3-deoxy-D-manno-octulosonic acid transferase (waaA), Pseudomonas aeruginosa

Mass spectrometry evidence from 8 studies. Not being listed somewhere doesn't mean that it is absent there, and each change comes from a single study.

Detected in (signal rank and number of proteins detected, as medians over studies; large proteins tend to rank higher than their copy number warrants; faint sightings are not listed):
• cultured cells (Pseudomonas aeruginosa with Pseudomonas phage WCHPA-P1): no. 1200 of 3400 (1 study)
• cultured cells (Pseudomonas aeruginosa with Pseudomonas phage phiKZ): no. 1500 of 3000 (2 studies)
• cultured cells: no. 1900 of 3800 (6 studies, 1400 to 2300)

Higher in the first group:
• carbenicillin (4 h) vs untreated 4 h control — Pseudomonas aeruginosa clinical isolate LESB58 grown in cation-adjusted Mueller-Hinton broth — 1.5-fold (n=4)